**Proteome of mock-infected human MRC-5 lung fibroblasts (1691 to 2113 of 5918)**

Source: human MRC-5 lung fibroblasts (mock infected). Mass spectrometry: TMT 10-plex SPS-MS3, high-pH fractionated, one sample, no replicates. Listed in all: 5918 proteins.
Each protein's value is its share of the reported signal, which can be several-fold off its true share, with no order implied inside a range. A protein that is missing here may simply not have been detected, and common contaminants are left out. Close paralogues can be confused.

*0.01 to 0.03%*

| gene | protein name |
| --- | --- |
| AASDHPPT | L-aminoadipate-semialdehyde dehydrogenase-phosphopantetheinyl transferase |
| AASS | Alpha-aminoadipic semialdehyde synthase, mitochondrial |
| ABHD10 | Palmitoyl-protein thioesterase ABHD10, mitochondrial |
| ABLIM3 | Actin-binding LIM protein 3 |
| ACADSB | Short/branched chain specific acyl-CoA dehydrogenase, mitochondrial |
| ACBD6 | Acyl-CoA-binding domain-containing protein 6 |
| ACOT2 | Acyl-coenzyme A thioesterase 2, mitochondrial |
| ACOX1 | Peroxisomal acyl-coenzyme A oxidase 1 |
| ACP1 | Low molecular weight phosphotyrosine protein phosphatase |
| ACSF2 | Medium-chain acyl-CoA ligase ACSF2, mitochondrial |
| ACTR10 | Actin-related protein 10 |
| AFAP1 | Actin filament-associated protein 1 |
| AGPAT3 | 1-acyl-sn-glycerol-3-phosphate acyltransferase gamma |
| AHCTF1 | Protein ELYS |
| AIMP2 | Aminoacyl tRNA synthase complex-interacting multifunctional protein 2 |
| AKAP11 | A-kinase anchor protein 11 |
| AKR7A2 | Aflatoxin B1 aldehyde reductase member 2 |
| AKT2 | RAC-beta serine/threonine-protein kinase |
| ALDH16A1 | Aldehyde dehydrogenase family 16 member A1 |
| ALDH6A1 | Methylmalonate-semialdehyde/malonate-semialdehyde dehydrogenase [acylating], mitochondrial |
| ALDOC | Fructose-bisphosphate aldolase C |
| ALG2 | Alpha-1,3/1,6-mannosyltransferase ALG2 |
| ALG5 | Dolichyl-phosphate beta-glucosyltransferase |
| ANKRD13A | Ankyrin repeat domain-containing protein 13A |
| ANKRD17 | Ankyrin repeat domain-containing protein 17 |
| ANO6 | Anoctamin-6 |
| APAF1 | Apoptotic protease-activating factor 1 |
| ARF6 | ADP-ribosylation factor 6 |
| ARFGEF2 | Brefeldin A-inhibited guanine nucleotide-exchange protein 2 |
| ARFIP1 | Arfaptin-1 |
| ARMCX1 | Armadillo repeat-containing X-linked protein 1 |
| ASCC2 | Activating signal cointegrator 1 complex subunit 2 |
| ATE1 | Arginyl-tRNA--protein transferase 1 |
| ATG3 | Ubiquitin-like-conjugating enzyme ATG3 |
| ATP6V1H | V-type proton ATPase subunit H |
| ATP9A | Probable phospholipid-transporting ATPase IIA |
| BAG6 | Large proline-rich protein BAG6 |
| BRIX1 | Ribosome biogenesis protein BRX1 homolog |
| C11orf68 | UPF0696 protein C11orf68 |
| C1S | Complement C1s subcomponent |
| CADM1 | Cell adhesion molecule 1 |
| CASP4 | Caspase-4 |
| CAVIN2 | Caveolae-associated protein 2 |
| CBR3 | Carbonyl reductase [NADPH] 3 |
| CBX1 | Chromobox protein homolog 1 |
| CC2D1A | Coiled-coil and C2 domain-containing protein 1A |
| CCDC93 | Coiled-coil domain-containing protein 93 |
| CCN1 | CCN family member 1 |
| CCN2 | CCN family member 2 |
| CCS | Copper chaperone for superoxide dismutase |
| CD248 | Endosialin |
| CD46 | Membrane cofactor protein |
| CDC42EP3 | Cdc42 effector protein 3 |
| CDC73 | Parafibromin |
| CDH2 | Cadherin-2 |
| CDH6 | Cadherin-6 |
| CDKN2AIP | CDKN2A-interacting protein |
| CERT1 | Ceramide transfer protein |
| CHAMP1 | Chromosome alignment-maintaining phosphoprotein 1 |
| CNOT3 | CCR4-NOT transcription complex subunit 3 |
| CNPY3 | Protein canopy homolog 3 |
| COG1 | Conserved oligomeric Golgi complex subunit 1 |
| COG5 | Conserved oligomeric Golgi complex subunit 5 |
| COPS6 | COP9 signalosome complex subunit 6 |
| CPSF7 | Cleavage and polyadenylation specificity factor subunit 7 |
| CRK | Adapter molecule crk |
| CRKL | Crk-like protein |
| CROT | Peroxisomal carnitine O-octanoyltransferase |
| CTDP1 | RNA polymerase II subunit A C-terminal domain phosphatase |
| CTHRC1 | Collagen triple helix repeat-containing protein 1 |
| CTIF | CBP80/20-dependent translation initiation factor |
| CTR9 | RNA polymerase-associated protein CTR9 homolog |
| CUX1 | Protein CASP |
| CYB5A | Cytochrome b5 |
| CYP51A1 | Lanosterol 14-alpha demethylase |
| CZIB | CXXC motif containing zinc binding protein |
| DCUN1D1 | DCN1-like protein 1 |
| DDR2 | Discoidin domain-containing receptor 2 |
| DDX3Y | ATP-dependent RNA helicase DDX3Y |
| DDX47 | Probable ATP-dependent RNA helicase DDX47 |
| DECR2 | Peroxisomal 2,4-dienoyl-CoA reductase [(3E)-enoyl-CoA-producing] |
| DENND2B | DENN domain-containing protein 2B |
| DHX30 | ATP-dependent RNA helicase DHX30 |
| DHX38 | Pre-mRNA-splicing factor ATP-dependent RNA helicase PRP16 |
| DIS3 | Exosome complex exonuclease RRP44 |
| DNAJC10 | DnaJ homolog subfamily C member 10 |
| DNAJC2 | DnaJ homolog subfamily C member 2 |
| DNAJC5 | DnaJ homolog subfamily C member 5 |
| DNMBP | Dynamin-binding protein |
| DOCK6 | Dedicator of cytokinesis protein 6 |
| DTX3L | E3 ubiquitin-protein ligase DTX3L |
| DTYMK | Thymidylate kinase |
| DYNC2H1 | Cytoplasmic dynein 2 heavy chain 1 |
| ECH1 | Delta(3,5)-Delta(2,4)-dienoyl-CoA isomerase, mitochondrial |
| ECI2 | Enoyl-CoA delta isomerase 2 |
| EDF1 | Endothelial differentiation-related factor 1 |
| EDIL3 | EGF-like repeat and discoidin I-like domain-containing protein 3 |
| EGLN1 | Egl nine homolog 1 |
| EHBP1 | EH domain-binding protein 1 |
| EIF2B4 | Translation initiation factor eIF2B subunit delta |
| EIF3J | Eukaryotic translation initiation factor 3 subunit J |
| ELAVL1 | ELAV-like protein 1 |
| EMC3 | ER membrane protein complex subunit 3 |
| EPB41L5 | Band 4.1-like protein 5 |
| EPM2AIP1 | EPM2A-interacting protein 1 |
| EPN2 | Epsin-2 |
| ERGIC1 | Endoplasmic reticulum-Golgi intermediate compartment protein 1 |
| ERLEC1 | Endoplasmic reticulum lectin 1 |
| ETHE1 | Persulfide dioxygenase ETHE1, mitochondrial |
| EXOSC10 | Exosome complex component 10 |
| FAF2 | FAS-associated factor 2 |
| FAM177A1 | Protein FAM177A1 |
| FAM50A | Protein FAM50A |
| FAS | Tumor necrosis factor receptor superfamily member 6 |
| FBXO22 | F-box only protein 22 |
| FECH | Ferrochelatase, mitochondrial |
| FEN1 | Flap endonuclease 1 |
| FHIP2A | FHF complex subunit HOOK interacting protein 2A |
| FIS1 | Mitochondrial fission 1 protein |
| FTSJ3 | pre-rRNA 2'-O-ribose RNA methyltransferase FTSJ3 |
| GALK1 | Galactokinase |
| GALM | Galactose mutarotase |
| GALNT7 | N-acetylgalactosaminyltransferase 7 |
| GAS6 | Growth arrest-specific protein 6 |
| GCLM | Glutamate--cysteine ligase regulatory subunit |
| GEMIN4 | Gem-associated protein 4 |
| GET3 | ATPase GET3 |
| GFRA1 | GDNF family receptor alpha-1 |
| GFUS | GDP-L-fucose synthase |
| GGCX | Vitamin K-dependent gamma-carboxylase |
| GIT1 | ARF GTPase-activating protein GIT1 |
| GNA13 | Guanine nucleotide-binding protein subunit alpha-13 |
| GNE | Bifunctional UDP-N-acetylglucosamine 2-epimerase/N-acetylmannosamine kinase |
| GNL3 | Guanine nucleotide-binding protein-like 3 |
| GNPAT | Dihydroxyacetone phosphate acyltransferase |
| GOLM2 | Protein GOLM2 |
| GPC4 | Glypican-4 |
| GTPBP1 | GTP-binding protein 1 |
| H2BC13 | Histone H2B type 1-L |
| HABP4 | Intracellular hyaluronan-binding protein 4 |
| HACD3 | Very-long-chain (3R)-3-hydroxyacyl-CoA dehydratase 3 |
| HDAC1 | Histone deacetylase 1 |
| HEATR1 | HEAT repeat-containing protein 1 |
| HEBP2 | Heme-binding protein 2 |
| HIBADH | 3-hydroxyisobutyrate dehydrogenase, mitochondrial |
| HIP1R | Huntingtin-interacting protein 1-related protein |
| HLA-B | HLA class I histocompatibility antigen, B alpha chain |
| HMBS | Porphobilinogen deaminase |
| HMGB3 | High mobility group protein B3 |
| HNRNPF | Heterogeneous nuclear ribonucleoprotein F |
| HPRT1 | Hypoxanthine-guanine phosphoribosyltransferase |
| HRAS | GTPase HRas |
| HYPK | Huntingtin-interacting protein K |
| IAH1 | Isoamyl acetate-hydrolyzing esterase 1 homolog |
| IK | Protein Red |
| IMPA1 | Inositol monophosphatase 1 |
| INPP1 | Inositol polyphosphate 1-phosphatase |
| IPO11 | Importin-11 |
| ITGA5 | Integrin alpha-5 |
| ITGA6 | Integrin alpha-6 |
| ITGA8 | Integrin alpha-8 |
| ITGB3 | Integrin beta-3 |
| JPT2 | Jupiter microtubule associated homolog 2 |
| KCTD12 | BTB/POZ domain-containing protein KCTD12 |
| KIF1B | Kinesin-like protein KIF1B |
| KIF3B | Kinesin-like protein KIF3B |
| KIRREL1 | Kin of IRRE-like protein 1 |
| KRT18 | Keratin, type I cytoskeletal 18 |
| LACTB2 | Endoribonuclease LACTB2 |
| LAMTOR1 | Ragulator complex protein LAMTOR1 |
| LCMT1 | Leucine carboxyl methyltransferase 1 |
| LGMN | Legumain |
| LIG3 | DNA ligase 3 |
| LRRC17 | Leucine-rich repeat-containing protein 17 |
| LRRC8A | Volume-regulated anion channel subunit LRRC8A |
| LYAR | Cell growth-regulating nucleolar protein |
| MAN1B1 | Endoplasmic reticulum mannosyl-oligosaccharide 1,2-alpha-mannosidase |
| MAN2B2 | Epididymis-specific alpha-mannosidase |
| MAN2C1 | Alpha-mannosidase 2C1 |
| MANBA | Beta-mannosidase |
| MAP2K1 | Dual specificity mitogen-activated protein kinase kinase 1 |
| MAPK7 | Mitogen-activated protein kinase 7 |
| MAPK9 | Mitogen-activated protein kinase 9 |
| MAPKAPK2 | MAP kinase-activated protein kinase 2 |
| MAPRE2 | Microtubule-associated protein RP/EB family member 2 |
| MARCKSL1 | MARCKS-related protein |
| MAVS | Mitochondrial antiviral-signaling protein |
| MCFD2 | Multiple coagulation factor deficiency protein 2 |
| MCM7 | DNA replication licensing factor MCM7 |
| MCTS1 | Malignant T-cell-amplified sequence 1 |
| MEAK7 | MTOR-associated protein MEAK7 |
| METAP2 | Methionine aminopeptidase 2 |
| MFN2 | Mitofusin-2 |
| MICAL3 | [F-actin]-monooxygenase MICAL3 |
| MMUT | Methylmalonyl-CoA mutase, mitochondrial |
| MPP1 | 55 kDa erythrocyte membrane protein |
| MPST | 3-mercaptopyruvate sulfurtransferase |
| MRPL15 | Large ribosomal subunit protein uL15m |
| MRPL39 | Large ribosomal subunit protein mL39 |
| MRPL40 | Large ribosomal subunit protein mL40 |
| MRPL44 | Large ribosomal subunit protein mL44 |
| MRPS31 | Small ribosomal subunit protein mS31 |
| MRPS5 | Small ribosomal subunit protein uS5m |
| MRPS9 | Small ribosomal subunit protein uS9m |
| MSH2 | DNA mismatch repair protein Msh2 |
| MSI2 | RNA-binding protein Musashi homolog 2 |
| MTA2 | Metastasis-associated protein MTA2 |
| MTAP | S-methyl-5'-thioadenosine phosphorylase |
| MTCH1 | Mitochondrial carrier homolog 1 |
| MTPN | Myotrophin |
| NAA10 | N-alpha-acetyltransferase 10 |
| NAA35 | N-alpha-acetyltransferase 35, NatC auxiliary subunit |
| NAGA | Alpha-N-acetylgalactosaminidase |
| NAGLU | Alpha-N-acetylglucosaminidase |
| NCDN | Neurochondrin |
| NCLN | BOS complex subunit NCLN |
| NCOA5 | Nuclear receptor coactivator 5 |
| NDRG1 | Protein NDRG1 |
| NDUFA5 | NADH dehydrogenase [ubiquinone] 1 alpha subcomplex subunit 5 |
| NDUFAB1 | Acyl carrier protein, mitochondrial |
| NDUFS2 | NADH dehydrogenase [ubiquinone] iron-sulfur protein 2, mitochondrial |
| NECAP2 | Adaptin ear-binding coat-associated protein 2 |
| NFIX | Nuclear factor 1 X-type |
| NFKB1 | Nuclear factor NF-kappa-B p105 subunit |
| NHLRC2 | NHL repeat-containing protein 2 |
| NIFK | MKI67 FHA domain-interacting nucleolar phosphoprotein |
| NIPSNAP1 | Protein NipSnap homolog 1 |
| NIPSNAP3A | Protein NipSnap homolog 3A |
| NISCH | Nischarin |
| NIT1 | Deaminated glutathione amidase |
| NNMT | Nicotinamide N-methyltransferase |
| NPC1 | NPC intracellular cholesterol transporter 1 |
| NR3C1 | Glucocorticoid receptor |
| NTPCR | Cancer-related nucleoside-triphosphatase |
| NUCKS1 | Nuclear ubiquitous casein and cyclin-dependent kinase substrate 1 |
| NUDCD1 | NudC domain-containing protein 1 |
| NUDT11 | Diphosphoinositol polyphosphate phosphohydrolase 3-beta |
| NUMB | Protein numb homolog |
| NUMBL | Numb-like protein |
| NUP88 | Nuclear pore complex protein Nup88 |
| OCIAD1 | OCIA domain-containing protein 1 |
| OSBPL5 | Oxysterol-binding protein-related protein 5 |
| OSGEP | tRNA N6-adenosine threonylcarbamoyltransferase |
| PAWR | PRKC apoptosis WT1 regulator protein |
| PC | Pyruvate carboxylase, mitochondrial |
| PCM1 | Pericentriolar material 1 protein |
| PCNP | PEST proteolytic signal-containing nuclear protein |
| PCOLCE | Procollagen C-endopeptidase enhancer 1 |
| PDCL3 | Phosducin-like protein 3 |
| PDE12 | 2',5'-phosphodiesterase 12 |
| PDE4DIP | Myomegalin |
| PDHB | Pyruvate dehydrogenase E1 component subunit beta, mitochondrial |
| PDHX | Pyruvate dehydrogenase protein X component, mitochondrial |
| PDPK1 | 3-phosphoinositide-dependent protein kinase 1 |
| PDXK | Pyridoxal kinase |
| PELO | Protein pelota homolog |
| PEX11B | Peroxisomal membrane protein 11B |
| PFAS | Phosphoribosylformylglycinamidine synthase |
| PFDN2 | Prefoldin subunit 2 |
| PGRMC2 | Membrane-associated progesterone receptor component 2 |
| PHKB | Phosphorylase b kinase regulatory subunit beta |
| PIGS | GPI-anchor transamidase component PIGS |
| PIN1 | Peptidyl-prolyl cis-trans isomerase NIMA-interacting 1 |
| PKD2 | Polycystin-2 |
| PLA2G15 | Lysosomal phospholipase A and acyltransferase |
| PLAU | Urokinase-type plasminogen activator |
| PLCB1 | 1-phosphatidylinositol 4,5-bisphosphate phosphodiesterase beta-1 |
| PLEKHO2 | Pleckstrin homology domain-containing family O member 2 |
| PLPBP | Pyridoxal phosphate homeostasis protein |
| PNN | Pinin |
| POFUT1 | GDP-fucose protein O-fucosyltransferase 1 |
| POLDIP3 | Polymerase delta-interacting protein 3 |
| PPID | Peptidyl-prolyl cis-trans isomerase D |
| PPIF | Peptidyl-prolyl cis-trans isomerase F, mitochondrial |
| PPIH | Peptidyl-prolyl cis-trans isomerase H |
| PPP1R2 | Protein phosphatase inhibitor 2 |
| PPP1R7 | Protein phosphatase 1 regulatory subunit 7 |
| PPP4R1 | Serine/threonine-protein phosphatase 4 regulatory subunit 1 |
| PPP6R3 | Serine/threonine-protein phosphatase 6 regulatory subunit 3 |
| PREB | Guanine nucleotide-exchange factor SEC12 |
| PRKRA | Interferon-inducible double-stranded RNA-dependent protein kinase activator A |
| PRPF3 | U4/U6 small nuclear ribonucleoprotein Prp3 |
| PRPF4 | U4/U6 small nuclear ribonucleoprotein Prp4 |
| PRPSAP1 | Phosphoribosyl pyrophosphate synthase-associated protein 1 |
| PRPSAP2 | Phosphoribosyl pyrophosphate synthase-associated protein 2 |
| PSMB4 | Proteasome subunit beta type-4 |
| PTPN13 | Tyrosine-protein phosphatase non-receptor type 13 |
| PTPN14 | Tyrosine-protein phosphatase non-receptor type 14 |
| PYCR1 | Pyrroline-5-carboxylate reductase 1, mitochondrial |
| PYCR2 | Pyrroline-5-carboxylate reductase 2 |
| QPRT | Nicotinate-nucleotide pyrophosphorylase [carboxylating] |
| RAB11B | Ras-related protein Rab-11B |
| RAB13 | Ras-related protein Rab-13 |
| RAB18 | Ras-related protein Rab-18 |
| RAB32 | Ras-related protein Rab-32 |
| RAB43 | Ras-related protein Rab-43 |
| RABEP2 | Rab GTPase-binding effector protein 2 |
| RABL6 | Rab-like protein 6 |
| RAD23A | UV excision repair protein RAD23 homolog A |
| RAE1 | mRNA export factor RAE1 |
| RAF1 | RAF proto-oncogene serine/threonine-protein kinase |
| RALBP1 | RalA-binding protein 1 |
| RBBP7 | Histone-binding protein RBBP7 |
| RBM4 | RNA-binding protein 4 |
| RCC2 | Protein RCC2 |
| RDH11 | Retinol dehydrogenase 11 |
| REPS1 | RalBP1-associated Eps domain-containing protein 1 |
| RHOG | Rho-related GTP-binding protein RhoG |
| RHOT1 | Mitochondrial Rho GTPase 1 |
| RHOT2 | Mitochondrial Rho GTPase 2 |
| RIDA | 2-iminobutanoate/2-iminopropanoate deaminase |
| RIN2 | Ras and Rab interactor 2 |
| RIPOR1 | Rho family-interacting cell polarization regulator 1 |
| RND3 | Rho-related GTP-binding protein RhoE |
| RNF14 | E3 ubiquitin-protein ligase RNF14 |
| RNF20 | E3 ubiquitin-protein ligase BRE1A |
| RP2 | Protein XRP2 |
| RPL11 | Large ribosomal subunit protein uL5 |
| RPL35A | Large ribosomal subunit protein eL33 |
| RPL37A | Large ribosomal subunit protein eL43 |
| RPL38 | Large ribosomal subunit protein eL38 |
| RRAGA | Ras-related GTP-binding protein A |
| RRAGC | Ras-related GTP-binding protein C |
| RSF1 | Remodeling and spacing factor 1 |
| RTCA | RNA 3'-terminal phosphate cyclase |
| SCARF2 | Scavenger receptor class F member 2 |
| SCPEP1 | Retinoid-inducible serine carboxypeptidase |
| SEC62 | Translocation protein SEC62 |
| SERF2 | Small EDRK-rich factor 2 |
| SF1 | Splicing factor 1 |
| SF3A3 | Splicing factor 3A subunit 3 |
| SF3B6 | Splicing factor 3B subunit 6 |
| SFXN1 | Sideroflexin-1 |
| SGIP1 | SH3-containing GRB2-like protein 3-interacting protein 1 |
| SGPL1 | Sphingosine-1-phosphate lyase 1 |
| SIAE | Sialate O-acetylesterase |
| SLC12A2 | Solute carrier family 12 member 2 |
| SLC14A1 | Urea transporter 1 |
| SLC1A5 | Neutral amino acid transporter B(0) |
| SLC25A20 | Mitochondrial carnitine/acylcarnitine carrier protein |
| SLC25A5 | ADP/ATP translocase 2 |
| SLC35B2 | Adenosine 3'-phospho 5'-phosphosulfate transporter 1 |
| SLC8A1 | Sodium/calcium exchanger 1 |
| SMAD3 | Mothers against decapentaplegic homolog 3 |
| SMC4 | Structural maintenance of chromosomes protein 4 |
| SNRPA | U1 small nuclear ribonucleoprotein A |
| SNRPN | Small nuclear ribonucleoprotein-associated protein N |
| SNX29 | Sorting nexin-29 |
| SOD2 | Superoxide dismutase [Mn], mitochondrial |
| SON | Protein SON |
| SORBS3 | Vinexin |
| SORD | Sorbitol dehydrogenase |
| SORT1 | Sortilin |
| SPTLC1 | Serine palmitoyltransferase 1 |
| SQSTM1 | Sequestosome-1 |
| SRP9 | Signal recognition particle 9 kDa protein |
| SRPK1 | SRSF protein kinase 1 |
| SRSF7 | Serine/arginine-rich splicing factor 7 |
| STAM2 | Signal transducing adapter molecule 2 |
| STAMBPL1 | AMSH-like protease |
| STARD13 | StAR-related lipid transfer protein 13 |
| STAT2 | Signal transducer and activator of transcription 2 |
| STK39 | STE20/SPS1-related proline-alanine-rich protein kinase |
| STRIP1 | Striatin-interacting protein 1 |
| STRN3 | Striatin-3 |
| STX4 | Syntaxin-4 |
| STXBP5 | Syntaxin-binding protein 5 |
| SUCLG1 | Succinate--CoA ligase [ADP/GDP-forming] subunit alpha, mitochondrial |
| SYMPK | Symplekin |
| TAOK1 | Serine/threonine-protein kinase TAO1 |
| TBC1D15 | TBC1 domain family member 15 |
| TBC1D24 | TBC1 domain family member 24 |
| TBC1D8B | TBC1 domain family member 8B |
| TCIRG1 | V-type proton ATPase 116 kDa subunit a 3 |
| TEX10 | Testis-expressed protein 10 |
| TFAM | Transcription factor A, mitochondrial |
| THOC2 | THO complex subunit 2 |
| THYN1 | Thymocyte nuclear protein 1 |
| TIAL1 | Nucleolysin TIAR |
| TIGAR | Fructose-2,6-bisphosphatase TIGAR |
| TIMP2 | Metalloproteinase inhibitor 2 |
| TIPRL | TIP41-like protein |
| TMEM87A | Transmembrane protein 87A |
| TMF1 | TATA element modulatory factor |
| TOM1 | Target of Myb1 membrane trafficking protein |
| TOMM40 | Mitochondrial import receptor subunit TOM40 homolog |
| TOR1AIP2 | Torsin-1A-interacting protein 2 |
| TRAPPC11 | Trafficking protein particle complex subunit 11 |
| TRIM21 | E3 ubiquitin-protein ligase TRIM21 |
| TRIM3 | Tripartite motif-containing protein 3 |
| TRIM5 | Tripartite motif-containing protein 5 |
| TRIP4 | Activating signal cointegrator 1 |
| TRMT10C | tRNA methyltransferase 10 homolog C |
| TSN | Translin |
| TTC17 | Tetratricopeptide repeat protein 17 |
| TUBGCP2 | Gamma-tubulin complex component 2 |
| UBA3 | NEDD8-activating enzyme E1 catalytic subunit |
| UBE2K | Ubiquitin-conjugating enzyme E2 K |
| UBE2M | NEDD8-conjugating enzyme Ubc12 |
| UBE2V2 | Ubiquitin-conjugating enzyme E2 variant 2 |
| UBR5 | E3 ubiquitin-protein ligase UBR5 |
| UFD1 | Ubiquitin recognition factor in ER-associated degradation protein 1 |
| UQCRFS1 | Cytochrome b-c1 complex subunit Rieske, mitochondrial |
| USP8 | Ubiquitin carboxyl-terminal hydrolase 8 |
| UTP14A | U3 small nucleolar RNA-associated protein 14 homolog A |
| UTP20 | Small subunit processome component 20 homolog |
| VAV2 | Guanine nucleotide exchange factor VAV2 |
| VPS39 | Vam6/Vps39-like protein |
| VPS41 | Vacuolar protein sorting-associated protein 41 homolog |
| VPS8 | Vacuolar protein sorting-associated protein 8 homolog |
| VWA5A | von Willebrand factor A domain-containing protein 5A |
| WASHC1 | WASH complex subunit 1 |
| WASL | Actin nucleation-promoting factor WASL |
| WBP11 | WW domain-binding protein 11 |
| WDFY3 | WD repeat and FYVE domain-containing protein 3 |
| WDR48 | WD repeat-containing protein 48 |
| WLS | Protein wntless homolog |
| YBX3 | Y-box-binding protein 3 |
| ZC2HC1A | Zinc finger C2HC domain-containing protein 1A |
| ZC3H14 | Zinc finger CCCH domain-containing protein 14 |
| ZDHHC5 | Palmitoyltransferase ZDHHC5 |
| ZMPSTE24 | CAAX prenyl protease 1 homolog |
| ZRANB2 | Zinc finger Ran-binding domain-containing protein 2 |